ER degradation-enhancing alpha-mannosidase-like protein 2 (Edem2) in Mus musculus

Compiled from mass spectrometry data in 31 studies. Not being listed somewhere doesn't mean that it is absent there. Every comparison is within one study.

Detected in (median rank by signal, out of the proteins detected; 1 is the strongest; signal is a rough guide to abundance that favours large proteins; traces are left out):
pancreas: rank 3300 of 7400 (2 studies, 2800 to 3800)
full-grown oocytes: rank 2400 of 3800 (2 studies, 2300 to 2600)
colon epithelium (Mus musculus with Citrobacter rodentium): rank 3500 of 6300 (1 study)
subcutaneous adipose tissue: rank 4200 of 8700 (1 study)
colon epithelial cells: rank 4000 of 6800 (1 study)
pancreatic islets: rank 4200 of 7200 (4 studies, 2300 to 5200)
visceral adipose tissue: rank 4600 of 8700 (1 study)
mini-oocytes: rank 3900 of 6000 (1 study)
BV-2 cells: rank 4700 of 8100 (1 study)
splenic red pulp macrophages: rank 4300 of 6400 (1 study)
hematopoietic progenitor cells: rank 4400 of 6600 (1 study)
MIN6 cells: rank 5100 of 8300 (1 study)
liver: rank 5200 of 8600 (4 studies, 4500 to 5700)
microglia: rank 5000 of 7400 (1 study)
spinal cord macrophages: rank 5300 of 8400 (1 study)
brown adipose tissue: rank 5500 of 7900 (1 study)
IMG microglial cells: rank 5500 of 8100 (1 study)
primary neurons: rank 6000 of 9200 (1 study)
hepatoma cells: rank 5800 of 8600 (1 study)

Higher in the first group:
CD3/CD28 activation for 24 h vs non-stimulated, empty vector, in primary CD4+ T cells from mice transduced with an empty vector: 1.7x (n=4)
CD3/CD28 activation for 48 h vs non-stimulated, empty vector, in primary CD4+ T cells from mice transduced with an empty vector: 3x (n=4)
CD3/CD28 stimulation for 48 h vs not stimulated, Foxk1 knockout, in CD8+ T cells from wild-type mice: 2.1x (n=4)
wild-type C. rodentium-attached cells (6 dpi) vs uninfected, in EpCAM+ colonic epithelial cells sorted from distal colon of C57BL/6 mice: 1.8x (n=3)
CRM12 C. rodentium-attached cells (6 dpi) vs uninfected, in EpCAM+ colonic epithelial cells sorted from distal colon of C57BL/6 mice: 1.7x (n=3)
hepatocyte-specific Atg7 knockout vs control, in cytoplasmic fraction of livers from 3-month-old C57BL/6 mice: 2.5x
hepatocyte Atg7 knockout with p62 S351A vs control, in cytoplasmic fraction of livers from 3-month-old C57BL/6 mice: 2.6x
postnatal day 5 vs day 2, in oocytes isolated from mouse ovaries: 2x (n=6)
zygotene vs leptotene spermatocytes, in sorted male germ cells from mouse testis: 4.7x (n=3)

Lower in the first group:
4 weeks vs 1 week of age, in brain of C57BL/6J mice: 2.7x (n=9)
Ndufs4 knockout vs non-targeting control, in allograft tumors of mouse melanoma cells grown in C57BL/6 mice: 1.4x (n=4)
4F mini-oocytes (day 21) vs in vivo fully grown oocytes, in oocyte-like cells (mini-oocytes) induced in culture from mouse embryonic stem cells vs fully grown oocytes collected from ovaries of mice: 2.1x (n=3)
8F mini-oocytes (day 21) vs in vivo fully grown oocytes, in oocyte-like cells (mini-oocytes) induced in culture from mouse embryonic stem cells vs fully grown oocytes collected from ovaries of mice: 3.5x (n=3)
cerulein-induced acute pancreatitis vs sham, in pancreas of mice: 1.7x (n=6)